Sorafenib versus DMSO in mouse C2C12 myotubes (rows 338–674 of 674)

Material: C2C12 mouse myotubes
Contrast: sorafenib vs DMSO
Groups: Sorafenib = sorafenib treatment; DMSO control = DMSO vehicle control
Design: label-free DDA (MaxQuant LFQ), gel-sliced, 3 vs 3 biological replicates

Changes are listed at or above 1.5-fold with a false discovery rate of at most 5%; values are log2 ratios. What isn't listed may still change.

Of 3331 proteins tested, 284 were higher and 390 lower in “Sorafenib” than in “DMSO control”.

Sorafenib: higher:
Sfxn1, Sideroflexin-1 — +0.8, 3/3 agree
Cavin4, Caveolae-associated protein 4 — +0.8, 3/3 agree
Fkbp4, Peptidyl-prolyl cis-trans isomerase FKBP4 — +0.8, 3/3 agree
Slc35f6, Solute carrier family 35 member F6 — +0.8, 3/3 agree
Bak1, Bcl-2 homologous antagonist/killer — +0.8, 3/3 agree
Fam50a, Protein FAM50A — +0.8, 3/3 agree
Sntb2, Beta-2-syntrophin — +0.8, 3/3 agree
Afap1, Actin filament-associated protein 1 — +0.8, 3/3 agree
Hnrnpa3, Heterogeneous nuclear ribonucleoprotein A3 — +0.8, 3/3 agree
Lamp1, Lysosome-associated membrane glycoprotein 1 — +0.8, 3/3 agree
Chchd2, Coiled-coil-helix-coiled-coil-helix domain-containing protein 2 — +0.8, 3/3 agree
Surf4, Surfeit locus protein 4 — +0.8, 3/3 agree
Napa, Alpha-soluble NSF attachment protein — +0.8, 3/3 agree
Ddx21, Nucleolar RNA helicase 2 — +0.8, 3/3 agree
Aldh7a1, Alpha-aminoadipic semialdehyde dehydrogenase — +0.8, 3/3 agree
Rap1gds1, Rap1 GTPase-GDP dissociation stimulator 1 — +0.8, 3/3 agree
Gpc1, Glypican-1 — +0.8, 3/3 agree
Snrpb2, U2 small nuclear ribonucleoprotein B'' — +0.8, 3/3 agree
Arpin, Arpin — +0.8, 3/3 agree
Dhcr24, Delta(24)-sterol reductase — +0.8, 3/3 agree
Ckap4, Cytoskeleton-associated protein 4 — +0.8, 3/3 agree
Degs1, Sphingolipid delta(4)-desaturase DES1 — +0.8, 3/3 agree
Sec11c, Signal peptidase complex catalytic subunit SEC11C — +0.8, 3/3 agree
Cad, Multifunctional protein CAD — +0.8, 3/3 agree
Stt3a, Dolichyl-diphosphooligosaccharide--protein glycosyltransferase subunit STT3A — +0.8, 3/3 agree
Ssr1, Translocon-associated protein subunit alpha — +0.8, 3/3 agree
Cast, Calpastatin — +0.8, 3/3 agree
Anxa4, Annexin A4 — +0.8, 3/3 agree
Rpl19, Large ribosomal subunit protein eL19 — +0.7, 3/3 agree
Trmt1, tRNA (guanine(26)-N(2))-dimethyltransferase — +0.7, 3/3 agree
Fmnl3/Fmnl2, Formin-like protein 3 — +0.7, 3/3 agree
Anxa1, Annexin A1 — +0.7, 3/3 agree
Gstm2, Glutathione S-transferase Mu 2 — +0.7, 3/3 agree
Pdlim5, PDZ and LIM domain protein 5 — +0.7, 3/3 agree
Cr1l/Erbb4, Complement component receptor 1-like protein — +0.7, 3/3 agree
Apmap, Adipocyte plasma membrane-associated protein — +0.7, 3/3 agree
Parva, Alpha-parvin — +0.7, 3/3 agree
G6pdx/G6pd2, Glucose-6-phosphate 1-dehydrogenase X — +0.7, 3/3 agree
Unc119b, Protein unc-119 homolog B — +0.7, 3/3 agree
Tkt, Transketolase — +0.7, 3/3 agree
Ech1, Delta(3,5)-Delta(2,4)-dienoyl-CoA isomerase, mitochondrial — +0.7, 3/3 agree
Tapt1, Transmembrane anterior posterior transformation protein 1 — +0.7, 3/3 agree
Nop2, 28S rRNA (cytosine-C(5))-methyltransferase — +0.7, 3/3 agree
Acin1, Apoptotic chromatin condensation inducer in the nucleus — +0.7, 3/3 agree
Hsp90aa1, Heat shock protein HSP 90-alpha — +0.7, 3/3 agree
Txnrd1, Thioredoxin reductase 1, cytoplasmic — +0.7, 3/3 agree
Ruvbl2, RuvB-like 2 — +0.7, 3/3 agree
Ptpn9, Tyrosine-protein phosphatase non-receptor type 9 — +0.7, 3/3 agree
Hnrnpu, Heterogeneous nuclear ribonucleoprotein U — +0.7, 3/3 agree
Rpn1, Dolichyl-diphosphooligosaccharide--protein glycosyltransferase subunit 1 — +0.7, 3/3 agree
Cavin3, Caveolae-associated protein 3 — +0.7, 3/3 agree
Exosc3, Exosome complex component RRP40 — +0.7, 3/3 agree
Hnrnpl, Heterogeneous nuclear ribonucleoprotein L — +0.7, 3/3 agree
Scyl1, N-terminal kinase-like protein — +0.7, 3/3 agree
Rrbp1, Ribosome-binding protein 1 — +0.7, 3/3 agree
Nelfe/Mapk7, Negative elongation factor E — +0.7, 3/3 agree
Pgrmc1, Membrane-associated progesterone receptor component 1 — +0.7, 3/3 agree
Actn4, Alpha-actinin-4 — +0.7, 3/3 agree
Hexa, Beta-hexosaminidase subunit alpha — +0.7, 3/3 agree
Ermp1, Endoplasmic reticulum metallopeptidase 1 — +0.7, 3/3 agree
Adss2, Adenylosuccinate synthetase isozyme 2 — +0.7, 3/3 agree
Jsrp1, Junctional sarcoplasmic reticulum protein 1 — +0.7, 3/3 agree
Sec23b, Protein transport protein Sec23B — +0.7, 3/3 agree
Fah, Fumarylacetoacetase — +0.7, 3/3 agree
Sh3gl1, Endophilin-A2 — +0.7, 3/3 agree
Fdx2, Ferredoxin-2, mitochondrial — +0.7, 3/3 agree
Stmn1, Stathmin — +0.7, 3/3 agree
Dpysl2, Dihydropyrimidinase-related protein 2 — +0.7, 3/3 agree
Prpsap1, Phosphoribosyl pyrophosphate synthase-associated protein 1 — +0.7, 3/3 agree
Xpo1, Exportin-1 — +0.7, 3/3 agree
Atp2b4, Plasma membrane calcium-transporting ATPase 4 — +0.7, 3/3 agree
Eftud2, 116 kDa U5 small nuclear ribonucleoprotein component — +0.7, 3/3 agree
Sigmar1, Sigma non-opioid intracellular receptor 1 — +0.7, 3/3 agree
Tspan7, Tetraspanin-7 — +0.7, 3/3 agree
Dpysl3, Dihydropyrimidinase-related protein 3 — +0.7, 3/3 agree
Sec63, Translocation protein SEC63 homolog — +0.7, 3/3 agree
Nckap1, Nck-associated protein 1 — +0.7, 3/3 agree
Lman1, Protein ERGIC-53 — +0.7, 3/3 agree
Mcm4, DNA replication licensing factor MCM4 — +0.7, 3/3 agree
Pno1, RNA-binding protein PNO1 — +0.7, 3/3 agree
Tpm3, Tropomyosin alpha-3 chain — +0.7, 3/3 agree
Bles03, UPF0696 protein C11orf68 homolog — +0.7, 3/3 agree
Rtn3, Reticulon-3 — +0.6, 3/3 agree
Twf1, Twinfilin-1 — +0.6, 3/3 agree
Rpn2, Dolichyl-diphosphooligosaccharide--protein glycosyltransferase subunit 2 — +0.6, 3/3 agree
Psip1, PC4 and SFRS1-interacting protein — +0.6, 3/3 agree
Ruvbl1, RuvB-like 1 — +0.6, 3/3 agree
Magt1, Dolichyl-diphosphooligosaccharide--protein glycosyltransferase subunit MAGT1 — +0.6, 3/3 agree
Nob1, RNA-binding protein NOB1 — +0.6, 3/3 agree
Echdc1, Ethylmalonyl-CoA decarboxylase — +0.6, 3/3 agree
Zyx, Zyxin — +0.6, 3/3 agree
Snd1, Staphylococcal nuclease domain-containing protein 1 — +0.6, 3/3 agree
Farp1, FERM, ARHGEF and pleckstrin domain-containing protein 1 — +0.6, 3/3 agree
Gtf2b, Transcription initiation factor IIB — +0.6, 2/2 agree
Pygb, Glycogen phosphorylase, brain form — +0.6, 3/3 agree
Tubgcp3, Gamma-tubulin complex component 3 — +0.6, 2/2 agree
Vat1, Synaptic vesicle membrane protein VAT-1 homolog — +0.6, 3/3 agree
Cttn, Src substrate cortactin — +0.6, 3/3 agree
Coro1c, Coronin-1C — +0.6, 3/3 agree
Ero1a, ERO1-like protein alpha — +0.6, 3/3 agree
Acot7, Cytosolic acyl coenzyme A thioester hydrolase — +0.6, 3/3 agree
Pdia4, Protein disulfide-isomerase A4 — +0.6, 3/3 agree
Tmco1, Calcium load-activated calcium channel — +0.6, 3/3 agree
Gna13, Guanine nucleotide-binding protein subunit alpha-13 — +0.6, 3/3 agree
Sf3b3, Splicing factor 3B subunit 3 — +0.6, 3/3 agree
Lss, Lanosterol synthase — +0.6, 3/3 agree
Pnp, Purine nucleoside phosphorylase — +0.6, 3/3 agree
Ubqln2, Ubiquilin-2 — +0.6, 3/3 agree
Emc3, ER membrane protein complex subunit 3 — +0.6, 3/3 agree
Ncapd2, Condensin complex subunit 1 — +0.6, 3/3 agree
Mogs, Mannosyl-oligosaccharide glucosidase — +0.6, 3/3 agree
Flot2, Flotillin-2 — +0.6, 3/3 agree
Gns, N-acetylglucosamine-6-sulfatase — +0.6, 3/3 agree
Nono, Non-POU domain-containing octamer-binding protein — +0.6, 3/3 agree
Eif4a3, Eukaryotic initiation factor 4A-III — +0.6, 3/3 agree
Ctps1, CTP synthase 1 — +0.6, 3/3 agree
Vma12, Vacuolar ATPase assembly protein VMA12 — +0.6, 3/3 agree
Vma22, Vacuolar ATPase assembly protein VMA22 — +0.6, 3/3 agree
Snx18, Sorting nexin-18 — +0.6, 3/3 agree
Kpnb1, Importin subunit beta-1 — +0.6, 3/3 agree
Mvd, Diphosphomevalonate decarboxylase — +0.6, 3/3 agree
Reps1, RalBP1-associated Eps domain-containing protein 1 — +0.6, 3/3 agree
Rras2, Ras-related protein R-Ras2 — +0.6, 3/3 agree
Fbxo6, F-box only protein 6 — +0.6, 3/3 agree
Actg1, Actin, cytoplasmic 2 — +0.6, 3/3 agree
Cd44, CD44 antigen — +0.6, 3/3 agree

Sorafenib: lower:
Celf2, CUGBP Elav-like family member 2 — -1.2, 3/3 agree
Ndufv1, NADH dehydrogenase [ubiquinone] flavoprotein 1, mitochondrial — -1.2, 3/3 agree
Rnf181, E3 ubiquitin-protein ligase RNF181 — -1.2, 3/3 agree
Chrnb1, Acetylcholine receptor subunit beta — -1.2, 3/3 agree
Mrps21, Small ribosomal subunit protein bS21m — -1.1, 3/3 agree
Htt, Huntingtin — -1.1, 3/3 agree
Mrpl15, Large ribosomal subunit protein uL15m — -1.1, 3/3 agree
Tnnt3, Troponin T, fast skeletal muscle — -1.1, 3/3 agree
Mat2b, Methionine adenosyltransferase 2 subunit beta — -1.1, 3/3 agree
Sorbs1, Sorbin and SH3 domain-containing protein 1 — -1.1, 3/3 agree
Spart, Spartin — -1.1, 3/3 agree
Acadvl, Very long-chain specific acyl-CoA dehydrogenase, mitochondrial — -1.1, 3/3 agree
Grhpr, Glyoxylate reductase/hydroxypyruvate reductase — -1.1, 3/3 agree
Dclk1, Serine/threonine-protein kinase DCLK1 — -1.1, 3/3 agree
Timm17a, Mitochondrial import inner membrane translocase subunit Tim17-A — -1.1, 3/3 agree
Mpi, Mannose-6-phosphate isomerase — -1.1, 3/3 agree
Mtnd5, NADH-ubiquinone oxidoreductase chain 5 — -1.1, 3/3 agree
Plaat3, Phospholipase A and acyltransferase 3 — -1.1, 3/3 agree
Rprd1b, Regulation of nuclear pre-mRNA domain-containing protein 1B — -1.1, 3/3 agree
Trim32, E3 ubiquitin-protein ligase TRIM32 — -1.1, 2/2 agree
Ndufv2, NADH dehydrogenase [ubiquinone] flavoprotein 2, mitochondrial — -1.1, 3/3 agree
Ndufb11, NADH dehydrogenase [ubiquinone] 1 beta subcomplex subunit 11, mitochondrial — -1.1, 3/3 agree
Dhrs7c, Dehydrogenase/reductase SDR family member 7C — -1.1, 2/2 agree
Cirbp, Cold-inducible RNA-binding protein — -1.1, 3/3 agree
Mrps28, Small ribosomal subunit protein bS1m — -1.1, 3/3 agree
Ndufs4, NADH dehydrogenase [ubiquinone] iron-sulfur protein 4, mitochondrial — -1.1, 3/3 agree
Pdpr, Pyruvate dehydrogenase phosphatase regulatory subunit, mitochondrial — -1.1, 2/2 agree
Cdkn1a, Cyclin-dependent kinase inhibitor 1 — -1.1, 3/3 agree
Ehd4, EH domain-containing protein 4 — -1.1, 3/3 agree
S100a16, Protein S100-A16 — -1.1, 3/3 agree
Usp19, Ubiquitin carboxyl-terminal hydrolase 19 — -1.1, 3/3 agree
Gadd45gip1, Large ribosomal subunit protein mL64 — -1.1, 3/3 agree
Ndufaf1, Complex I intermediate-associated protein 30, mitochondrial — -1.0, 3/3 agree
Mgp, Matrix Gla protein — -1.0, 3/3 agree
Macf1, Microtubule-actin cross-linking factor 1, isoforms 1/2/3/4 — -1.0, 3/3 agree
Pbxip1, Pre-B-cell leukemia transcription factor-interacting protein 1 — -1.0, 3/3 agree
Ogt, UDP-N-acetylglucosamine--peptide N-acetylglucosaminyltransferase 110 kDa subunit — -1.0, 3/3 agree
Pitrm1, Presequence protease, mitochondrial — -1.0, 3/3 agree
Ryr1, Ryanodine receptor 1 — -1.0, 3/3 agree
Ndufaf2, NADH dehydrogenase [ubiquinone] 1 alpha subcomplex assembly factor 2 — -1.0, 3/3 agree
Gnpat, Dihydroxyacetone phosphate acyltransferase — -1.0, 3/3 agree
Dnajc17, DnaJ homolog subfamily C member 17 — -1.0, 2/2 agree
Mid1, E3 ubiquitin-protein ligase Midline-1 — -1.0, 3/3 agree
Rftn2, Raftlin-2 — -1.0, 3/3 agree
Ndufs3, NADH dehydrogenase [ubiquinone] iron-sulfur protein 3, mitochondrial — -1.0, 3/3 agree
Parvb, Beta-parvin — -1.0, 3/3 agree
Trim72, Tripartite motif-containing protein 72 — -1.0, 3/3 agree
Pdp1, [Pyruvate dehydrogenase [acetyl-transferring]]-phosphatase 1, mitochondrial — -1.0, 3/3 agree
Akr1b1, Aldo-keto reductase family 1 member B1 — -1.0, 3/3 agree
Fth1, Ferritin heavy chain — -1.0, 3/3 agree
Csnk1a1, Casein kinase I isoform alpha — -1.0, 3/3 agree
Gamt, Guanidinoacetate N-methyltransferase — -1.0, 3/3 agree
Rab11fip5, Rab11 family-interacting protein 5 — -1.0, 3/3 agree
Thop1, Thimet oligopeptidase — -1.0, 3/3 agree
Mrpl58, Large ribosomal subunit protein mL62 — -1.0, 2/2 agree
Mrpl4, Large ribosomal subunit protein uL4m — -1.0, 3/3 agree
Nisch, Nischarin — -1.0, 3/3 agree
Mymx, Protein myomixer — -1.0, 3/3 agree
Fam177a1, Protein FAM177A1 — -0.9, 3/3 agree
Sync, Syncoilin — -0.9, 3/3 agree
Diablo, Diablo IAP-binding mitochondrial protein — -0.9, 3/3 agree
Rdh13, Retinol dehydrogenase 13 — -0.9, 3/3 agree
Actn2, Alpha-actinin-2 — -0.9, 3/3 agree
Pc, Pyruvate carboxylase, mitochondrial — -0.9, 3/3 agree
Gys1, Glycogen [starch] synthase, muscle — -0.9, 3/3 agree
Mrpl2, Large ribosomal subunit protein uL2m — -0.9, 3/3 agree
Mrps6, Small ribosomal subunit protein bS6m — -0.9, 2/2 agree
Mtnd1, NADH-ubiquinone oxidoreductase chain 1 — -0.9, 3/3 agree
Tubb6, Tubulin beta-6 chain — -0.9, 3/3 agree
Aip, AH receptor-interacting protein — -0.9, 3/3 agree
Vps52, Vacuolar protein sorting-associated protein 52 homolog — -0.9, 3/3 agree
Ypel5, Protein yippee-like 5 — -0.9, 3/3 agree
Alkbh7, Alpha-ketoglutarate-dependent dioxygenase alkB homolog 7, mitochondrial — -0.9, 2/2 agree
Fxr1, RNA-binding protein FXR1 — -0.9, 3/3 agree
Mlf2, Myeloid leukemia factor 2 — -0.9, 3/3 agree
Ubl4a, Ubiquitin-like protein 4A — -0.9, 3/3 agree
Bicd2, Protein bicaudal D homolog 2 — -0.9, 3/3 agree
Cdh2, Cadherin-2 — -0.9, 3/3 agree
Ndufb4, NADH dehydrogenase [ubiquinone] 1 beta subcomplex subunit 4 — -0.9, 3/3 agree
Gpx4, Phospholipid hydroperoxide glutathione peroxidase GPX4 — -0.9, 2/2 agree
Themis, Protein THEMIS — -0.9, 2/2 agree
Coa3, Cytochrome c oxidase assembly factor 3 homolog, mitochondrial — -0.9, 3/3 agree
Mbd3, Methyl-CpG-binding domain protein 3 — -0.9, 2/2 agree
Enah, Protein enabled homolog — -0.9, 3/3 agree
Atpaf2, ATP synthase mitochondrial F1 complex assembly factor 2 — -0.9, 3/3 agree
Ciao2a, Cytosolic iron-sulfur assembly component 2A — -0.9, 3/3 agree
Mff, Mitochondrial fission factor — -0.9, 3/3 agree
Mrpl50, Large ribosomal subunit protein mL50 — -0.9, 3/3 agree
Poldip2, Polymerase delta-interacting protein 2 — -0.9, 3/3 agree
Mrps17, Small ribosomal subunit protein uS17m — -0.9, 3/3 agree
Vamp2, Vesicle-associated membrane protein 2 — -0.9, 3/3 agree
Iba57, Iron-sulfur cluster assembly factor IBA57, mitochondrial — -0.9, 2/2 agree
Snap47, Synaptosomal-associated protein 47 — -0.9, 3/3 agree
Svil, Supervillin — -0.8, 3/3 agree
Adgre5, Adhesion G protein-coupled receptor E5 — -0.8, 3/3 agree
Sorbs2, Sorbin and SH3 domain-containing protein 2 — -0.8, 3/3 agree
Npr2, Atrial natriuretic peptide receptor 2 — -0.8, 3/3 agree
Atp1a2/Atp1a3, Sodium/potassium-transporting ATPase subunit alpha-2 — -0.8, 3/3 agree
Sumf2, Inactive C-alpha-formylglycine-generating enzyme 2 — -0.8, 3/3 agree
Psme4, Proteasome activator complex subunit 4 — -0.8, 3/3 agree
Spryd4, SPRY domain-containing protein 4 — -0.8, 3/3 agree
Snta1, Alpha-1-syntrophin — -0.8, 3/3 agree
Pip4k2b, Phosphatidylinositol 5-phosphate 4-kinase type-2 beta — -0.8, 3/3 agree
Rps12, Small ribosomal subunit protein eS12 — -0.8, 3/3 agree
Hip1, Huntingtin-interacting protein 1 — -0.8, 3/3 agree
Natd1, Protein NATD1 — -0.8, 3/3 agree
Map2k4, Dual specificity mitogen-activated protein kinase kinase 4 — -0.8, 3/3 agree
Lrrc1, Leucine-rich repeat-containing protein 1 — -0.8, 3/3 agree
Pdha1, Pyruvate dehydrogenase E1 component subunit alpha, somatic form, mitochondrial — -0.8, 3/3 agree
Q8VE95, UPF0598 protein C8orf82 homolog — -0.8, 3/3 agree
Stard13, StAR-related lipid transfer protein 13 — -0.8, 3/3 agree
Usp4, Ubiquitin carboxyl-terminal hydrolase 4 — -0.8, 3/3 agree
Mrpl46, Large ribosomal subunit protein mL46 — -0.8, 3/3 agree
Des, Desmin — -0.8, 3/3 agree
Mrpl37, Large ribosomal subunit protein mL37 — -0.8, 3/3 agree
Pacsin3, Protein kinase C and casein kinase II substrate protein 3 — -0.8, 3/3 agree
Fyco1, FYVE and coiled-coil domain-containing protein 1 — -0.8, 3/3 agree
Ndufb8, NADH dehydrogenase [ubiquinone] 1 beta subcomplex subunit 8, mitochondrial — -0.8, 3/3 agree
Elp1, Elongator complex protein 1 — -0.8, 3/3 agree
Plxna1, Plexin-A1 — -0.8, 3/3 agree
Csde1, Cold shock domain-containing protein E1 — -0.8, 3/3 agree
Htra2, Serine protease HTRA2, mitochondrial — -0.8, 3/3 agree
Vwa8, von Willebrand factor A domain-containing protein 8 — -0.8, 3/3 agree
Tomm34, Mitochondrial import receptor subunit TOM34 — -0.8, 3/3 agree
Psmg4, Proteasome assembly chaperone 4 — -0.8, 3/3 agree
Mrps7, Small ribosomal subunit protein uS7m — -0.8, 3/3 agree
Myo18a, Unconventional myosin-XVIIIa — -0.8, 3/3 agree
Ehd1, EH domain-containing protein 1 — -0.8, 3/3 agree
Tapbp, Tapasin — -0.8, 3/3 agree
Tom1l2, TOM1-like protein 2 — -0.7, 3/3 agree
Cops6, COP9 signalosome complex subunit 6 — -0.7, 3/3 agree
Flnc, Filamin-C — -0.7, 3/3 agree
Slirp, SRA stem-loop-interacting RNA-binding protein, mitochondrial — -0.7, 3/3 agree
Asf1b, Histone chaperone ASF1B — -0.7, 3/3 agree
Fyn, Tyrosine-protein kinase Fyn — -0.7, 3/3 agree
Tor3a, Torsin-3A — -0.7, 3/3 agree
Kifap3, Kinesin-associated protein 3 — -0.7, 3/3 agree
Mrpl40, Large ribosomal subunit protein mL40 — -0.7, 3/3 agree
Gaa, Lysosomal alpha-glucosidase — -0.7, 3/3 agree
Mrpl23, Large ribosomal subunit protein uL23m — -0.7, 3/3 agree
Edc4, Enhancer of mRNA-decapping protein 4 — -0.7, 3/3 agree
Pdhb, Pyruvate dehydrogenase E1 component subunit beta, mitochondrial — -0.7, 3/3 agree
Wdr82, WD repeat-containing protein 82 — -0.7, 3/3 agree
Mrpl22, Large ribosomal subunit protein uL22m — -0.7, 3/3 agree
Mrpl24, Large ribosomal subunit protein uL24m — -0.7, 3/3 agree
Nup35, Nucleoporin NUP35 — -0.7, 3/3 agree
Ogfr, Opioid growth factor receptor — -0.7, 3/3 agree
Klc2, Kinesin light chain 2 — -0.7, 3/3 agree
Thtpa, Thiamine-triphosphatase — -0.7, 3/3 agree
Atp5f1d, ATP synthase F(1) complex subunit delta, mitochondrial — -0.7, 3/3 agree
Iscu, Iron-sulfur cluster assembly enzyme ISCU — -0.7, 3/3 agree
Lyrm4, LYR motif-containing protein 4 — -0.7, 3/3 agree
Matr3, Matrin-3 — -0.7, 3/3 agree
Golga2, Golgin subfamily A member 2 — -0.7, 3/3 agree
Ckb, Creatine kinase B-type — -0.7, 3/3 agree
Mrc2, C-type mannose receptor 2 — -0.7, 3/3 agree
Mrpl45, Large ribosomal subunit protein mL45 — -0.7, 3/3 agree
Mapre3, Microtubule-associated protein RP/EB family member 3 — -0.7, 3/3 agree
Ndufb6, NADH dehydrogenase [ubiquinone] 1 beta subcomplex subunit 6 — -0.7, 3/3 agree
Serpinb1a, Leukocyte elastase inhibitor A — -0.7, 3/3 agree
Sucla2, Succinate--CoA ligase [ADP-forming] subunit beta, mitochondrial — -0.7, 3/3 agree
Ttc9, Tetratricopeptide repeat protein 9A — -0.7, 3/3 agree
Ppic, Peptidyl-prolyl cis-trans isomerase C — -0.7, 3/3 agree
Uchl5, Ubiquitin carboxyl-terminal hydrolase isozyme L5 — -0.7, 3/3 agree
Gss, Glutathione synthetase — -0.7, 3/3 agree
Mrpl55, Large ribosomal subunit protein mL55 — -0.7, 3/3 agree
Mrpl21, Large ribosomal subunit protein bL21m — -0.7, 3/3 agree
Plscr3, Phospholipid scramblase 3 — -0.7, 3/3 agree
Mrps16, Small ribosomal subunit protein bS16m — -0.7, 3/3 agree
Slc12a2, Solute carrier family 12 member 2 — -0.6, 3/3 agree
Sun2, SUN domain-containing protein 2 — -0.6, 3/3 agree
Capn1, Calpain-1 catalytic subunit — -0.6, 3/3 agree
Ap1b1, AP-1 complex subunit beta-1 — -0.6, 3/3 agree
Arap1, Arf-GAP with Rho-GAP domain, ANK repeat and PH domain-containing protein 1 — -0.6, 3/3 agree
Mrps34, Small ribosomal subunit protein mS34 — -0.6, 3/3 agree
Fdx1, Adrenodoxin, mitochondrial — -0.6, 3/3 agree
Wnk1, Serine/threonine-protein kinase WNK1 — -0.6, 3/3 agree
Dlat, Dihydrolipoyllysine-residue acetyltransferase component of pyruvate dehydrogenase complex, mitochondrial — -0.6, 3/3 agree
Psen1, Presenilin-1 — -0.6, 3/3 agree
Stx16, Syntaxin-16 — -0.6, 3/3 agree
Ptgfrn, Prostaglandin F2 receptor negative regulator — -0.6, 3/3 agree
Nudt16l1, Tudor-interacting repair regulator protein — -0.6, 3/3 agree
Bcl2l13, Bcl-2-like protein 13 — -0.6, 3/3 agree
Ptp4a2, Protein tyrosine phosphatase type IVA 2 — -0.6, 3/3 agree
Pgam5, Serine/threonine-protein phosphatase PGAM5, mitochondrial — -0.6, 3/3 agree
Mrpl19, Large ribosomal subunit protein bL19m — -0.6, 3/3 agree
Myl4, Myosin light chain 4 — -0.6, 3/3 agree
Cmas, N-acylneuraminate cytidylyltransferase — -0.6, 3/3 agree
Map1lc3a/Map1lc3b, Microtubule-associated protein 1 light chain 3 alpha — -0.6, 3/3 agree
Ciao2b, Cytosolic iron-sulfur assembly component 2B — -0.6, 3/3 agree
Fv4, MLV-related proviral Env polyprotein — -0.6, 3/3 agree
Dst, Dystonin — -0.6, 3/3 agree
Usp10, Ubiquitin carboxyl-terminal hydrolase 10 — -0.6, 3/3 agree
Nucb1, Nucleobindin-1 — -0.6, 3/3 agree
Pmpca, Mitochondrial-processing peptidase subunit alpha — -0.6, 3/3 agree
Mdp1, Magnesium-dependent phosphatase 1 — -0.6, 3/3 agree
Jph2, Junctophilin-2 — -0.6, 3/3 agree
Ankrd2, Ankyrin repeat domain-containing protein 2 — -0.6, 3/3 agree
Q922M7, Ashwin — -0.6, 3/3 agree
Srgap2, SLIT-ROBO Rho GTPase-activating protein 2 — -0.6, 3/3 agree
Wfs1, Wolframin — -0.6, 3/3 agree
Fkbp10, Peptidyl-prolyl cis-trans isomerase FKBP10 — -0.6, 3/3 agree
Sgcg, Gamma-sarcoglycan — -0.6, 3/3 agree
Irgq, Immunity-related GTPase family Q protein — -0.6, 3/3 agree
Cyth3, Cytohesin-3 — -0.6, 3/3 agree
Pin1, Peptidyl-prolyl cis-trans isomerase NIMA-interacting 1 — -0.6, 3/3 agree
Qki, KH domain-containing RNA-binding protein QKI — -0.6, 3/3 agree
Rab4a, Ras-related protein Rab-4A — -0.6, 3/3 agree
Cox5a, Cytochrome c oxidase subunit 5A, mitochondrial — -0.6, 3/3 agree
Slc44a2, Choline transporter-like protein 2 — -0.6, 3/3 agree
Map1a, Microtubule-associated protein 1A — -0.6, 3/3 agree